# Rhizobium favelukesii rplK (50S ribosomal protein L11) [W6REY0]

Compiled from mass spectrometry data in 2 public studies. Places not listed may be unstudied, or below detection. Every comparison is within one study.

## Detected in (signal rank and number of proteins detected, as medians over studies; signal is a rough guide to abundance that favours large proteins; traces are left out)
* cultured cells [rank 30 of 3300 (1 study)]

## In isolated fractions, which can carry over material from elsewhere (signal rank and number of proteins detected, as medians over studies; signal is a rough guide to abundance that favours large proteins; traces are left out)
* cultured cells, membranes [rank 120 of 2800 (1 study)]
* cultured cells, cytosol [rank 110 of 1800 (1 study)]